**CHCHD10 S55L knock-in versus wild-type mouse heart metabolites at 125 days**

Hearts from heterozygous CHCHD10 S55L knock-in mice and wild-type controls were collected at 125 days of age, and polar metabolites were measured by HILIC LC-MS in positive mode. The mutant CHCHD10 protein aggregates in mitochondria and triggers the mitochondrial integrated stress response. This stress response reprograms amino-acid, one-carbon and energy metabolism.

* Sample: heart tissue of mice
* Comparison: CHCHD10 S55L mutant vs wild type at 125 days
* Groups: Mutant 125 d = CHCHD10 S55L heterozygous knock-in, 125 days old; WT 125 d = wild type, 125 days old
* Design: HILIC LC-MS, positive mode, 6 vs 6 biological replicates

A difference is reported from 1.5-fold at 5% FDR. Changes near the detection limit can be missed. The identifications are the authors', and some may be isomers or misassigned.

Of 168 compounds compared, 24 were higher and 31 lower in “Mutant 125 d” than in “WT 125 d”.

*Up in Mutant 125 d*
* Cystathionine: 8x
* Aminoadipic acid: 5.1x
* Cystine: 4.8x
* 4-Pyridoxic acid: 3.9x
* Glycine: 3.2x
* Orotic acid: 3x
* Proline: 2.8x
* Asparagine: 2.6x
* N-Acetylglucosamine: 2.4x
* Galactonic acid: 2.4x
* Argininosuccinic acid: 2.2x
* Indolelactic acid: 2.2x
* N-Acetylglucosamine 1-phosphate: 2x
* Serine: 2x
* Guanosine: 1.9x
* Glycerophosphocholine: 1.9x
* Acetylcholine: 1.7x
* Carbamoylaspartic acid: 1.7x
* N6-Acetyllysine: 1.6x
* Ornithine: 1.6x
* Methionine: 1.6x
* Phenylalanine: 1.6x
* Kynurenine: 1.5x
* Threonine: 1.5x

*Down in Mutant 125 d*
* Adenosine: 28x
* NAD+: 6.4x
* AMP: 5.8x
* Purine: 5.7x
* Adenine: 5.5x
* Glyceraldehyde 3-phosphate: 5.4x
* NADH: 4.5x
* Deoxyadenosine: 4.4x
* IMP: 4x
* CMP: 4x
* CDP-ethanolamine: 3.5x
* dGDP: 3.2x
* ADP: 3x
* CDP-choline: 3x
* CAR 6:0: 2.7x
* Dimethylglycine: 2.7x
* N-Acetylaspartic acid: 2.5x
* UDP-glucose: 2.3x
* Urocanic acid: 2.1x
* N-Acetylglutamine: 2x
* Carnitine: 2x
* Glutathione: 2x
* Thymine: 1.8x
* Nicotinic acid: 1.8x
* N-Formylmethionine: 1.7x
* Arachidonic acid: 1.7x
* Taurine: 1.7x
* Glycerol 3-phosphate: 1.7x
* Glutamine: 1.7x
* Creatinine: 1.6x
* 1-Methyladenosine: 1.6x

Cystathionine, cystine, serine and glycine are higher in mutant hearts, which is consistent with activated transsulfuration and serine/one-carbon metabolism. Adenine nucleotides and their breakdown products are lower, as are NAD+ and NADH and the phospholipid precursors CDP-choline and CDP-ethanolamine. Heart adenine nucleotide levels are sensitive to how quickly tissue is frozen after excision.